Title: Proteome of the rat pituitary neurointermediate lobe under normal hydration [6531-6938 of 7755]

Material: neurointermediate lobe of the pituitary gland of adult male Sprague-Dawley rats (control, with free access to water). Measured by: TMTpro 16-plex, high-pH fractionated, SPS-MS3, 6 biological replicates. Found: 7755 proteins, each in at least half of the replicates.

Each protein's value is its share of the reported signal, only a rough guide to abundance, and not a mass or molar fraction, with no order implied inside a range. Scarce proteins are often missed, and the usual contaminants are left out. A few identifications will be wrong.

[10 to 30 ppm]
{"symbol": "A0A0G2JWF2", "name": "Ig-like domain-containing protein"}
{"symbol": "AABR07001923.1", "name": "Uncharacterized protein"}
{"symbol": "Aasdhppt", "name": "L-aminoadipate-semialdehyde dehydrogenase-phosphopantetheinyl transferase"}
{"symbol": "Aatk", "name": "Apoptosis-associated tyrosine kinase"}
{"symbol": "Abca7", "name": "ATP-binding cassette sub-family A member 7"}
{"symbol": "Abcc8", "name": "Sulphonylurea receptor 1"}
{"symbol": "Abcc9", "name": "ATP-binding cassette sub-family C member 9"}
{"symbol": "Acss1", "name": "Acetyl-coenzyme A synthetase"}
{"symbol": "Actr8", "name": "Actin-related protein 8"}
{"symbol": "Acvr1", "name": "Activin receptor type-1"}
{"symbol": "Adamtsl1", "name": "ADAMTS-like protein 1"}
{"symbol": "Adamtsl4", "name": "ADAMTS-like protein 4"}
{"symbol": "Adcy9", "name": "Adenylate cyclase 9"}
{"symbol": "Adgre1", "name": "Adhesion G protein-coupled receptor E2"}
{"symbol": "Adgrf5", "name": "Adhesion G protein-coupled receptor F5"}
{"symbol": "Adic", "name": "Complement C1q subcomponent subunit A"}
{"symbol": "Ahsa2", "name": "Activator of HSP90 ATPase homolog 2"}
{"symbol": "Alg1", "name": "ALG1, chitobiosyldiphosphodolichol beta-mannosyltransferase"}
{"symbol": "Alkbh5", "name": "RNA demethylase ALKBH5"}
{"symbol": "Ang1", "name": "Angiogenin"}
{"symbol": "Angptl2", "name": "Angiopoietin-like 2"}
{"symbol": "Ankrd46", "name": "Ankyrin repeat domain-containing protein 46"}
{"symbol": "Antxr2", "name": "Anthrax toxin receptor"}
{"symbol": "Anxa13", "name": "Annexin"}
{"symbol": "Ap1ar", "name": "Adaptor-related protein complex 1-associated regulatory protein"}
{"symbol": "Apon", "name": "Apolipoprotein N"}
{"symbol": "Arhgap42", "name": "Rho GTPase-activating protein 42"}
{"symbol": "Arl15", "name": "ADP-ribosylation factor-like GTPase 15"}
{"symbol": "Arntl", "name": "Aryl hydrocarbon receptor nuclear translocator-like protein 1"}
{"symbol": "Arse", "name": "Arylsulfatase E"}
{"symbol": "Art3", "name": "NAD(P)(+)--arginine ADP-ribosyltransferase"}
{"symbol": "Aspn", "name": "Asporin"}
{"symbol": "Atf7", "name": "Atf7 protein"}
{"symbol": "B3galt1", "name": "Hexosyltransferase"}
{"symbol": "B4galnt4", "name": "Beta-1,4-N-acetylgalactosaminyltransferase"}
{"symbol": "B4galt3", "name": "Beta-1,4-galactosyltransferase 3"}
{"symbol": "B9d2", "name": "B9 domain-containing protein 2"}
{"symbol": "Bad", "name": "Bcl2-associated agonist of cell death"}
{"symbol": "Baiap2l1", "name": "BAR/IMD domain-containing adapter protein 2-like 1"}
{"symbol": "Bbx", "name": "BBX high mobility group box domain-containing"}
{"symbol": "Bccip", "name": "BRCA2 and CDKN1A-interacting protein"}
{"symbol": "Bcl2l2", "name": "Bcl-2-like protein 2"}
{"symbol": "Bloc1s5", "name": "Biogenesis of lysosome-related organelles complex 1 subunit 5"}
{"symbol": "Brat1", "name": "BRCA1-associated ATM activator 1"}
{"symbol": "Brd1", "name": "Bromodomain containing 1 (Predicted)"}
{"symbol": "Brd7", "name": "Bromodomain-containing 7"}
{"symbol": "Btaf1", "name": "B-TFIID TATA-box-binding protein-associated factor 1"}
{"symbol": "Btd", "name": "Biotinidase"}
{"symbol": "Cactin", "name": "Cactin"}
{"symbol": "Cacul1", "name": "CDK2-associated and cullin domain-containing protein 1"}
{"symbol": "Casc3", "name": "Protein CASC3"}
{"symbol": "Cblb", "name": "E3 ubiquitin-protein ligase CBL-B"}
{"symbol": "Cbln4", "name": "Cerebellin 4 precursor"}
{"symbol": "Ccdc32", "name": "Coiled-coil domain-containing protein 32"}
{"symbol": "Ccdc75", "name": "Coiled-coil domain-containing protein 75"}
{"symbol": "Cck", "name": "Cholecystokinin"}
{"symbol": "Ccnd2", "name": "Cyclin D2, isoform CRA_d"}
{"symbol": "Cd180", "name": "CD180 antigen (Predicted), isoform CRA_a"}
{"symbol": "Cd74", "name": "H-2 class II histocompatibility antigen gamma chain"}
{"symbol": "Cdh4", "name": "Cadherin-4"}
{"symbol": "Cdh6", "name": "Cadherin-6"}
{"symbol": "Cdk14", "name": "Cyclin-dependent kinase 14"}
{"symbol": "Cdk16", "name": "Cyclin-dependent kinase 16"}
{"symbol": "Cdkn2c", "name": "Cyclin-dependent kinase inhibitor 2C"}
{"symbol": "Cebpz", "name": "CCAAT/enhancer-binding protein zeta"}
{"symbol": "Ces2g", "name": "Carboxylic ester hydrolase"}
{"symbol": "Cetn3", "name": "Centrosomal protein centrin 3"}
{"symbol": "Cfd", "name": "Complement factor D"}
{"symbol": "Cga", "name": "Glycoprotein hormones alpha chain"}
{"symbol": "Chpf", "name": "Hexosyltransferase"}
{"symbol": "Chst12", "name": "Carbohydrate sulfotransferase"}
{"symbol": "Clasrp", "name": "CLK4-associating serine/arginine rich protein"}
{"symbol": "Cmc2", "name": "COX assembly mitochondrial protein"}
{"symbol": "Coa4", "name": "Chchd8 protein"}
{"symbol": "Coq10b", "name": "Coenzyme Q-binding protein COQ10 homolog B, mitochondrial"}
{"symbol": "Coq3", "name": "Coq3 protein"}
{"symbol": "Coq6", "name": "Ubiquinone biosynthesis monooxygenase COQ6, mitochondrial"}
{"symbol": "Cpn1", "name": "Carboxypeptidase N catalytic chain"}
{"symbol": "Crppa", "name": "D-ribitol-5-phosphate cytidylyltransferase"}
{"symbol": "Ctdsp1", "name": "Protein-serine/threonine phosphatase"}
{"symbol": "Ctnnbip1", "name": "Catenin, beta-interacting protein 1"}
{"symbol": "Cutc", "name": "Copper homeostasis protein cutC homolog"}
{"symbol": "Cyb5d2", "name": "Neuferricin"}
{"symbol": "Cyba", "name": "Cytochrome b-245 light chain"}
{"symbol": "Cyhr1", "name": "Cyhr1 protein"}
{"symbol": "Cyp27a1", "name": "Sterol 26-hydroxylase, mitochondrial"}
{"symbol": "Cyp2u1", "name": "Cytochrome P450 2U1"}
{"symbol": "Cyp4b1", "name": "Cytochrome P450 4B1"}
{"symbol": "D3ZZ08", "name": "Ig-like domain-containing protein"}
{"symbol": "Daam2", "name": "Dishevelled-associated activator of morphogenesis 2"}
{"symbol": "Dcaf11", "name": "DDB1- and CUL4-associated factor 11"}
{"symbol": "Dck", "name": "Deoxycytidine kinase"}
{"symbol": "Ddr1", "name": "Epithelial discoidin domain-containing receptor 1"}
{"symbol": "Ddx10", "name": "RNA helicase"}
{"symbol": "Ddx20", "name": "RNA helicase"}
{"symbol": "Dhx38", "name": "RNA helicase"}
{"symbol": "Dnah2", "name": "Dynein, axonemal, heavy chain 2"}
{"symbol": "Dnajc21", "name": "DnaJ heat shock protein family (Hsp40) member C21"}
{"symbol": "Dnali1", "name": "Axonemal dynein light intermediate polypeptide 1"}
{"symbol": "Dnase2", "name": "Deoxyribonuclease-2-alpha"}
{"symbol": "Dpagt1", "name": "GlcNAc-1-P transferase"}
{"symbol": "Dpt", "name": "Dermatopontin"}
{"symbol": "Dtx3", "name": "E3 ubiquitin-protein ligase"}
{"symbol": "Eif2s3y", "name": "Eukaryotic translation initiation factor 2 subunit 3, Y-linked"}
{"symbol": "Emcn", "name": "Endomucin"}
{"symbol": "Endog", "name": "Endonuclease"}
{"symbol": "Entpd3", "name": "Ectonucleoside triphosphate diphosphohydrolase 3"}
{"symbol": "Epha2", "name": "Receptor protein-tyrosine kinase"}
{"symbol": "Epm2a", "name": "Laforin"}
{"symbol": "Ercc1", "name": "ERCC excision repair 1, endonuclease non-catalytic subunit"}
{"symbol": "Ercc2", "name": "General transcription and DNA repair factor IIH helicase subunit XPD"}
{"symbol": "Exosc6", "name": "Exosome component 6"}
{"symbol": "F5", "name": "Ac2-120"}
{"symbol": "Faim", "name": "Fas apoptotic inhibitory molecule 1"}
{"symbol": "Fam102a", "name": "Family with sequence similarity 102, member A"}
{"symbol": "Fam107a", "name": "Family with sequence similarity 107, member A"}
{"symbol": "Fam171a1", "name": "Family with sequence similarity 171, member A1"}
{"symbol": "Fam173a", "name": "Adenine nucleotide translocase lysine methyltransferase"}
{"symbol": "Fam3a", "name": "FAM3 metabolism-regulating-signaling molecule A"}
{"symbol": "Fam96b", "name": "Cytosolic iron-sulfur assembly component 2B"}
{"symbol": "Fam98c", "name": "Family with sequence similarity 98, member C"}
{"symbol": "Far1", "name": "Fatty acyl-CoA reductase"}
{"symbol": "Fbxl20", "name": "F-box/LRR-repeat protein 20"}
{"symbol": "Fbxo41", "name": "F-box protein 41"}
{"symbol": "Fchsd2", "name": "FCH and double SH3 domains 2"}
{"symbol": "Fdx1", "name": "Adrenodoxin, mitochondrial"}
{"symbol": "Fgd1", "name": "FYVE, RhoGEF and PH domain containing 1"}
{"symbol": "Fgd3", "name": "FYVE, RhoGEF and PH domain containing 3 (Predicted), isoform CRA_a"}
{"symbol": "Fjx1", "name": "Four-jointed box kinase 1"}
{"symbol": "Fzd1", "name": "Frizzled homolog 1 (Drosophila)"}
{"symbol": "Gabpb2", "name": "GA-binding protein transcription factor subunit beta 2"}
{"symbol": "Galnt18", "name": "Polypeptide N-acetylgalactosaminyltransferase"}
{"symbol": "Gemin2", "name": "Gem-associated protein 2"}
{"symbol": "Gpsm2", "name": "G-protein-signaling modulator 2"}
{"symbol": "Grip2", "name": "Glutamate receptor-interacting protein 2"}
{"symbol": "Grk3", "name": "G protein-coupled receptor kinase"}
{"symbol": "Grm3", "name": "Metabotropic glutamate receptor 3"}
{"symbol": "Hapln4", "name": "Hyaluronan and proteoglycan link protein 4"}
{"symbol": "Hat1", "name": "Histone acetyltransferase type B catalytic subunit"}
{"symbol": "Hbe2", "name": "Epsilon 2 globin"}
{"symbol": "Herpud1", "name": "Homocysteine-inducible ER protein with ubiquitin-like domain 1"}
{"symbol": "Higd2al1", "name": "HIG1 domain-containing protein"}
{"symbol": "Hopx", "name": "Homeodomain-only protein"}
{"symbol": "Hscb", "name": "HscB mitochondrial iron-sulfur cluster co-chaperone"}
{"symbol": "Idnk", "name": "Probable gluconokinase"}
{"symbol": "Ids", "name": "Iduronate-2-sulfatase"}
{"symbol": "Ildr2", "name": "Immunoglobulin-like domain-containing receptor 2"}
{"symbol": "Inpp5e", "name": "Phosphatidylinositol polyphosphate 5-phosphatase type IV"}
{"symbol": "Ints9", "name": "Integrator complex subunit 9"}
{"symbol": "Intu", "name": "Inturned planar cell polarity effector homolog"}
{"symbol": "Irak1", "name": "Interleukin-1 receptor-associated kinase 1"}
{"symbol": "Irf6", "name": "Interferon regulatory factor 6"}
{"symbol": "Isoc2", "name": "Isochorismatase domain-containing protein 2"}
{"symbol": "Jam3", "name": "Junctional adhesion molecule C"}
{"symbol": "Josd2", "name": "Ubiquitinyl hydrolase 1"}
{"symbol": "Kcmf1", "name": "E3 ubiquitin-protein ligase KCMF1"}
{"symbol": "Kcna3", "name": "Potassium voltage-gated channel subfamily A member 3"}
{"symbol": "Kcna4", "name": "Potassium voltage-gated channel subfamily A member 4"}
{"symbol": "Kctd5", "name": "BTB/POZ domain-containing protein KCTD5"}
{"symbol": "Kdelc1", "name": "KDEL (Lys-Asp-Glu-Leu) containing 1, isoform CRA_a"}
{"symbol": "Klhl11", "name": "Kelch-like 11 (Drosophila) (Predicted)"}
{"symbol": "Klhl26", "name": "Kelch-like 26 (Drosophila) (Predicted), isoform CRA_d"}
{"symbol": "Lbr", "name": "Delta(14)-sterol reductase LBR"}
{"symbol": "Leo1", "name": "RNA polymerase-associated protein LEO1"}
{"symbol": "Lgals8", "name": "Galectin-8"}
{"symbol": "Lias", "name": "Lipoyl synthase, mitochondrial"}
{"symbol": "Lipt1", "name": "Lipoyltransferase 1"}
{"symbol": "LOC100362547", "name": "AP-1 complex subunit gamma"}
{"symbol": "LOC100910210", "name": "Ribonucloprotein"}
{"symbol": "LOC100910978", "name": "Extracellular matrix protein 2-like"}
{"symbol": "LOC100911551", "name": "Glycoprotein 5, platelet"}
{"symbol": "LOC100912483", "name": "Uncharacterized LOC100912483"}
{"symbol": "LOC100912585", "name": "Mitogen-activated protein kinase"}
{"symbol": "LOC120096209", "name": "Gp_dh_N domain-containing protein"}
{"symbol": "LOC304396", "name": "Leucine-rich repeat and WD repeat-containing protein 1"}
{"symbol": "LOC360933", "name": "RNA transcription, translation and transport factor protein"}
{"symbol": "LOC366772", "name": "BWK3"}
{"symbol": "LOC501040", "name": "Nicotinamide-nucleotide adenylyltransferase"}
{"symbol": "LOC681433", "name": "Repulsive guidance molecule BMP co-receptor b"}
{"symbol": "LOC684274", "name": "LOC684274 protein"}
{"symbol": "LOC688310", "name": "Oxidoreductase-like domain-containing 1"}
{"symbol": "LOC690085", "name": "BAF chromatin-remodeling complex subunit BCL7A"}
{"symbol": "Lrif1", "name": "Ligand-dependent nuclear receptor-interacting factor 1"}
{"symbol": "Lrrtm4", "name": "Leucine-rich repeat transmembrane neuronal protein 4"}
{"symbol": "Lsmd1", "name": "LSM domain-containing 1"}
{"symbol": "Maip1", "name": "m-AAA protease-interacting protein 1, mitochondrial"}
{"symbol": "Mapk4", "name": "Mitogen-activated protein kinase"}
{"symbol": "Matk", "name": "Megakaryocyte-associated tyrosine-protein kinase"}
{"symbol": "Mcm6", "name": "DNA helicase"}
{"symbol": "Mcpt1", "name": "Mast cell protease 1"}
{"symbol": "Mcrip1", "name": "Mapk-regulated corepressor-interacting protein 1"}
{"symbol": "Mea1", "name": "Male-enhanced antigen 1"}
{"symbol": "Med22", "name": "Mediator of RNA polymerase II transcription subunit 22"}
{"symbol": "Med27", "name": "Cofactor required for Sp1 transcriptional activation subunit 8"}
{"symbol": "Med29", "name": "Intersex-like protein"}
{"symbol": "Med4", "name": "Mediator of RNA polymerase II transcription subunit 4"}
{"symbol": "Mef2d", "name": "Myocyte enhancer factor 2D"}
{"symbol": "Men1", "name": "Menin"}
{"symbol": "Mepce", "name": "RNA methyltransferase"}
{"symbol": "Mest", "name": "Mesoderm-specific transcript homolog protein"}
{"symbol": "Mettl5", "name": "Methyltransferase-like 5"}
{"symbol": "Mfap1a", "name": "Microfibrillar-associated protein 1A"}
{"symbol": "Mfsd5", "name": "Major facilitator superfamily domain-containing protein 5"}
{"symbol": "Mib2", "name": "RING-type E3 ubiquitin transferase"}
{"symbol": "Mier1", "name": "Mesoderm induction early response protein 1"}
{"symbol": "Mkl1", "name": "Myocardin-related transcription factor A"}
{"symbol": "Mlh1", "name": "DNA mismatch repair protein Mlh1"}
{"symbol": "Mmp2", "name": "72 kDa type IV collagenase"}
{"symbol": "Mpzl2", "name": "Epithelial V-like antigen 1 (Predicted)"}
{"symbol": "Mx2", "name": "Interferon-induced GTP-binding protein Mx2"}
{"symbol": "Myl6bl1", "name": "Myosin light chain 6B like 1"}
{"symbol": "Myo1f", "name": "Myosin IF"}
{"symbol": "N4bp2l1", "name": "N4bp2l1 protein"}
{"symbol": "Nab2", "name": "Ngfi-A binding protein 2, isoform CRA_a"}
{"symbol": "Nadsyn1", "name": "Glutamine-dependent NAD(+) synthetase"}
{"symbol": "Nanp", "name": "N-acylneuraminate-9-phosphatase"}
{"symbol": "Ndst4", "name": "[Heparan sulfate]-glucosamine N-sulfotransferase"}
{"symbol": "Nfatc2ip", "name": "NFATC2-interacting protein"}
{"symbol": "Nfia", "name": "Nuclear factor 1 A-type"}
{"symbol": "Nfkbie", "name": "NFKB inhibitor epsilon"}
{"symbol": "Nfx1", "name": "Nuclear transcription factor, X-box-binding 1"}
{"symbol": "Nfya", "name": "Nuclear transcription factor Y subunit"}
{"symbol": "Nif3l1", "name": "NIF3-like protein 1"}
{"symbol": "Nmnat1", "name": "Nicotinamide-nucleotide adenylyltransferase"}
{"symbol": "Nob1", "name": "RNA-binding protein NOB1"}
{"symbol": "Nol4l", "name": "Nucleolar protein 4-like"}
{"symbol": "Npnt", "name": "Nephronectin"}
{"symbol": "Nsun4", "name": "5-methylcytosine rRNA methyltransferase NSUN4"}
{"symbol": "Nudt12", "name": "NAD-capped RNA hydrolase NUDT12"}
{"symbol": "Nudt14", "name": "Nudix (Nucleoside diphosphate linked moiety X)-type motif 14 (Predicted)"}
{"symbol": "Nudt4", "name": "Diphosphoinositol polyphosphate phosphohydrolase 2"}
{"symbol": "Nudt8", "name": "Nudix hydrolase 8"}
{"symbol": "Ogfod1", "name": "2-oxoglutarate and iron-dependent oxygenase domain-containing protein 1"}
{"symbol": "Orc5", "name": "Origin recognition complex, subunit 5"}
{"symbol": "Osbpl7", "name": "Oxysterol-binding protein"}
{"symbol": "Parl", "name": "Presenilins-associated rhomboid-like protein, mitochondrial"}
{"symbol": "Pcdhga8", "name": "Protocadherin gamma a8"}
{"symbol": "PCOLCE2", "name": "PCOLCE2 protein"}
{"symbol": "Pdxk", "name": "Pyridoxal kinase"}
{"symbol": "Pes1", "name": "Pescadillo homolog"}
{"symbol": "Pex3", "name": "Peroxisomal biogenesis factor 3"}
{"symbol": "Pex6", "name": "Peroxisomal ATPase PEX6"}
{"symbol": "Phc2", "name": "Phc2 protein"}
{"symbol": "Pitpnm3", "name": "PITPNM family member 3"}
{"symbol": "Pja2", "name": "E3 ubiquitin-protein ligase Praja-2"}
{"symbol": "Plaur", "name": "Urokinase plasminogen activator surface receptor"}
{"symbol": "Pld4", "name": "Phospholipase D family, member 4"}
{"symbol": "Plekhh3", "name": "Pleckstrin homology domain-containing family H member 3"}
{"symbol": "Pltp", "name": "Phospholipid transfer protein"}
{"symbol": "Pm20d1", "name": "Peptidase M20 domain-containing 1"}
{"symbol": "Pno1", "name": "RNA-binding protein PNO1"}
{"symbol": "Polr1a", "name": "DNA-directed RNA polymerase subunit"}
{"symbol": "Polr1c", "name": "DNA-directed RNA polymerases I and III subunit RPAC1"}
{"symbol": "Polr2m", "name": "DNA-directed RNA polymerase II subunit GRINL1A"}
{"symbol": "Polr3e", "name": "Polymerase (RNA) III (DNA directed) polypeptide E (Predicted)"}
{"symbol": "Polr3f", "name": "DNA-directed RNA polymerase III subunit RPC6"}
{"symbol": "Pomt2", "name": "Dolichyl-phosphate-mannose--protein mannosyltransferase"}
{"symbol": "Ppp1r14a", "name": "Protein phosphatase 1 regulatory subunit 14A"}
{"symbol": "Ppp2r1b", "name": "Serine/threonine-protein phosphatase 2A 65 kDa regulatory subunit A beta isoform"}
{"symbol": "Ppp4c", "name": "Serine/threonine-protein phosphatase 4 catalytic subunit"}
{"symbol": "Pptc7", "name": "Protein phosphatase"}
{"symbol": "Praf2", "name": "PRA1 family protein"}
{"symbol": "Prkcz", "name": "Protein kinase C zeta type"}
{"symbol": "Prmt8", "name": "Protein arginine methyltransferase 8"}
{"symbol": "Prox1", "name": "Prospero homeobox 1"}
{"symbol": "Proz", "name": "Proz protein"}
{"symbol": "Psmg4", "name": "Proteasome assembly chaperone 4"}
{"symbol": "Pwp2", "name": "PWP2, small subunit processome component"}
{"symbol": "Pyroxd1", "name": "Pyridine nucleotide-disulfide oxidoreductase domain-containing protein 1"}
{"symbol": "Rab25", "name": "RAB25, member RAS oncogene family"}
{"symbol": "Rabac1", "name": "Prenylated Rab acceptor protein 1"}
{"symbol": "Ranbp10", "name": "RAN-binding protein 10"}
{"symbol": "Rap2b", "name": "Ras-related protein Rap-2b"}
{"symbol": "Rbbp7", "name": "Histone-binding protein RBBP7"}
{"symbol": "Rbfox2", "name": "RNA binding protein fox-1 homolog 2"}
{"symbol": "Rbm15b", "name": "RNA-binding motif protein 15B"}
{"symbol": "Rbm19", "name": "RNA-binding motif protein 19"}
{"symbol": "Rbm3", "name": "RNA binding motif protein 3, isoform CRA_a"}
{"symbol": "Rbpms", "name": "RNA-binding protein with multiple splicing"}
{"symbol": "Rce1", "name": "Farnesylated proteins-converting enzyme 2"}
{"symbol": "Rchy1", "name": "Ring finger and CHY zinc finger domain containing 1, isoform CRA_b"}
{"symbol": "Rcor3", "name": "REST corepressor 3"}
{"symbol": "Rdh13", "name": "Retinol dehydrogenase 13"}
{"symbol": "RGD1304982", "name": "Quinone oxidoreductase-like protein 2"}
{"symbol": "RGD1308350", "name": "RGD1308350 protein"}
{"symbol": "RGD1311310", "name": "Essential MCU regulator, mitochondrial"}
{"symbol": "RGD1311745", "name": "Uncharacterized protein KIAA1143 homolog"}
{"symbol": "RGD1359127", "name": "UPF0449 protein C19orf25 homolog"}
{"symbol": "RGD1559841", "name": "Transport and golgi organization 6 homolog"}
{"symbol": "RGD1559904", "name": "Vir-like m6A methyltransferase-associated"}
{"symbol": "RGD1559909", "name": ""}
{"symbol": "RGD1560784", "name": "RIKEN cDNA B630019K06 gene"}
{"symbol": "RGD1560883", "name": "Similar to KIAA0825 protein"}
{"symbol": "RGD1561507", "name": "Spermatogenesis-associated 33"}
{"symbol": "Rgma", "name": "RGM domain family, member A (Predicted), isoform CRA_a"}
{"symbol": "Rgs19", "name": "Regulator of G-protein signaling 19"}
{"symbol": "Rgs6", "name": "Regulator of G-protein-signaling 6"}
{"symbol": "Rhbdf2", "name": "Rhomboid 5 homolog 2"}
{"symbol": "Rhoc", "name": "Ras homolog family member C"}
{"symbol": "Rnf181", "name": "E3 ubiquitin-protein ligase RNF181"}
{"symbol": "Rnf2", "name": "E3 ubiquitin-protein ligase RING2"}
{"symbol": "Ropn1l", "name": "Rhophilin-associated tail protein 1-like"}
{"symbol": "Rps27a-ps28", "name": "40S ribosomal protein S27a"}
{"symbol": "Rps28", "name": "Small ribosomal subunit protein eS28"}
{"symbol": "Rps29", "name": "Small ribosomal subunit protein uS14"}
{"symbol": "Rps6kb1", "name": "Ribosomal protein S6 kinase beta-1"}
{"symbol": "Rrp8", "name": "Ribosomal RNA-processing protein 8"}
{"symbol": "Rrs1", "name": "Ribosome biogenesis regulatory protein homolog"}
{"symbol": "Rsrc2", "name": "Arginine/serine-rich coiled-coil protein 2"}
{"symbol": "Rxrb", "name": "Retinoid X receptor beta"}
{"symbol": "S100a8", "name": "Protein S100-A8"}
{"symbol": "Sars1", "name": "Serine--tRNA ligase, cytoplasmic"}
{"symbol": "Sbno1", "name": "Protein strawberry notch homolog 1"}
{"symbol": "Sdc2", "name": "Syndecan"}
{"symbol": "Senp3", "name": "Senp3 protein"}
{"symbol": "Senp8", "name": "Sentrin-specific protease 8"}
{"symbol": "Sh2b1", "name": "SH2-B PH domain containing signaling mediator 1, isoform CRA_a"}
{"symbol": "Siat7E", "name": "Alpha-2,6-sialyltransferase ST6GalNAc V"}
{"symbol": "Sipa1l3", "name": "Signal-induced proliferation-associated 1 like 3"}
{"symbol": "Slain2", "name": "SLAIN motif family, member 2"}
{"symbol": "SLC16A2", "name": "Monocarboxylate transporter 8"}
{"symbol": "Slc20a1", "name": "Sodium-dependent phosphate transporter 1"}
{"symbol": "Slc25a14", "name": "Brain mitochondrial carrier protein-1"}
{"symbol": "Slc25a21", "name": "Mitochondrial 2-oxodicarboxylate carrier"}
{"symbol": "Slc25a36", "name": "Solute carrier family 25 member 36"}
{"symbol": "Slc25a40", "name": "Mitochondrial glutathione transporter SLC25A40"}
{"symbol": "Slc30a6", "name": "Slc30a6 protein"}
{"symbol": "Slc35f6", "name": "Solute carrier family 35 member F6"}
{"symbol": "Slc38a1", "name": "Sodium-coupled neutral amino acid symporter 1"}
{"symbol": "Slc44a3", "name": "Choline transporter-like protein 3"}
{"symbol": "Slc6a1", "name": "Sodium- and chloride-dependent GABA transporter 1"}
{"symbol": "Slc7a1", "name": "Cationic amino acid transporter-1"}
{"symbol": "Slc7a5", "name": "Large neutral amino acids transporter small subunit 1"}
{"symbol": "Slc9a7", "name": "Solute carrier family 9 (Sodium/hydrogen exchanger), member 7 (Predicted)"}
{"symbol": "Slitrk5", "name": "SLIT and NTRK-like family, member 5"}
{"symbol": "Smarcd3", "name": "RCG24403, isoform CRA_a"}
{"symbol": "Smc6", "name": "SMC6 structural maintenance of chromosomes 6-like 1 (Yeast) (Predicted)"}
{"symbol": "Smg6", "name": "SMG6 nonsense mediated mRNA decay factor"}
{"symbol": "Smg7", "name": "SMG7 nonsense mediated mRNA decay factor"}
{"symbol": "Smg8", "name": "Protein SMG8"}
{"symbol": "Snrpd1", "name": "Small nuclear ribonucleoprotein Sm D1"}
{"symbol": "Sox2", "name": ""}
{"symbol": "Sp2", "name": "Sp2 protein"}
{"symbol": "Spats2", "name": "Spermatogenesis-associated, serine-rich 2"}
{"symbol": "Srd5a3", "name": "Polyprenal reductase"}
{"symbol": "Srsf3", "name": "RCG61099, isoform CRA_c"}
{"symbol": "Ssbp3", "name": "Single-stranded DNA-binding protein 3"}
{"symbol": "Stim2", "name": "Stromal interaction molecule 2"}
{"symbol": "Stk25", "name": "Serine/threonine kinase 25"}
{"symbol": "Suds3", "name": "SDS3 homolog, SIN3A corepressor complex component"}
{"symbol": "Supt4h1", "name": "Transcription elongation factor SPT4"}
{"symbol": "Surf6", "name": "Surfeit 6"}
{"symbol": "Syf2", "name": "Pre-mRNA-splicing factor SYF2"}
{"symbol": "Syne3", "name": "Spectrin repeat-containing, nuclear envelope family member 3"}
{"symbol": "Sytl5", "name": "Synaptotagmin-like protein 5"}
{"symbol": "Tada1", "name": "Transcriptional adapter 1"}
{"symbol": "Taz", "name": "Tafazzin family protein"}
{"symbol": "Tbc1d2b", "name": "TBC1 domain family, member 2B"}
{"symbol": "Tcp11l2", "name": "T-complex protein 11-like protein 2"}
{"symbol": "Tdg", "name": "Thymine-DNA glycosylase"}
{"symbol": "Tgfbr3", "name": "Transforming growth factor beta receptor type 3"}
{"symbol": "Tgs1", "name": "Trimethylguanosine synthase"}
{"symbol": "Tlk1", "name": "Tousled-like kinase 1"}
{"symbol": "Tmem167a", "name": "Protein kish"}
{"symbol": "Tmem192", "name": "Transmembrane protein 192"}
{"symbol": "Tmem205", "name": "Transmembrane protein 205"}
{"symbol": "Tmem230", "name": "Transmembrane protein 230"}
{"symbol": "Tmem38b", "name": "Trimeric intracellular cation channel type B"}
{"symbol": "Tmem62", "name": "Transmembrane protein 62"}
{"symbol": "Traf2", "name": "TNF receptor-associated factor"}
{"symbol": "Traf3ip1", "name": "TRAF3-interacting protein 1"}
{"symbol": "Tram1", "name": "Translocating chain-associated membrane protein 1"}
{"symbol": "Trappc2", "name": "RCG49712, isoform CRA_c"}
{"symbol": "Trex1", "name": "exodeoxyribonuclease III"}
{"symbol": "Trim34", "name": "Tripartite motif-containing 34"}
{"symbol": "Trim46", "name": "Tripartite motif-containing protein 46"}
{"symbol": "Trit1", "name": "tRNA dimethylallyltransferase"}
{"symbol": "Tsr1", "name": "RCG34104, isoform CRA_a"}
{"symbol": "Ttc7a", "name": "Tetratricopeptide repeat domain 7A"}
{"symbol": "Tut1", "name": "Speckle targeted PIP5K1A-regulated poly(A) polymerase"}
{"symbol": "Ube2l6", "name": "Ubiquitin/ISG15-conjugating enzyme E2 L6"}
{"symbol": "Uqcc2", "name": "Ubiquinol-cytochrome-c reductase complex assembly factor 2"}
{"symbol": "Urm1", "name": "Ubiquitin-related modifier 1"}
{"symbol": "Usp12", "name": "Ubiquitin carboxyl-terminal hydrolase 12"}
{"symbol": "Vars2", "name": "Valyl-tRNA synthetase"}
{"symbol": "Vav1", "name": "Proto-oncogene vav"}
{"symbol": "Vkorc1l1", "name": "Vitamin K epoxide reductase complex subunit 1-like protein 1"}
{"symbol": "Vstm2l", "name": "V-set and transmembrane domain-containing 2-like"}
{"symbol": "Wbscr16", "name": "RCC1-like"}
{"symbol": "Wbscr27", "name": "Methyltransferase-like 27"}
{"symbol": "Wdr24", "name": "GATOR complex protein WDR24"}
{"symbol": "Wscd1", "name": "Sialate:O-sulfotransferase 1"}
{"symbol": "Wwp1", "name": "E3 ubiquitin-protein ligase"}
{"symbol": "Xpr1", "name": "Xenotropic and polytropic retrovirus receptor 1"}
{"symbol": "Xylt2", "name": "Protein xylosyltransferase"}
{"symbol": "Yars2", "name": "Tyrosine--tRNA ligase, mitochondrial"}
{"symbol": "Zbtb7a", "name": "Zinc finger and BTB domain containing 7a"}
{"symbol": "Zc3h13", "name": "Zinc finger CCCH type-containing 13"}
{"symbol": "Zc3h7a", "name": "Zinc finger CCCH type-containing 7 A"}
{"symbol": "Zcchc17", "name": "Similar to PS1D protein (Predicted)"}
{"symbol": "Zfp219", "name": "Zinc finger protein 219"}
{"symbol": "Zfp280d", "name": "Similar to suppressor of hairy wing homolog 4 isoform 1 (Predicted), isoform CRA_b"}
{"symbol": "Zfp428", "name": "Zinc finger protein 428"}
{"symbol": "Zfp668", "name": "Zinc finger protein 668"}
{"symbol": "Zfp771", "name": "Zinc finger protein 771"}
{"symbol": "Zfyve19", "name": "Similar to Zinc finger, FYVE domain containing 19"}
{"symbol": "Zmynd10", "name": "Zinc finger MYND domain-containing protein 10"}
{"symbol": "Znf48", "name": "RCG39517, isoform CRA_a"}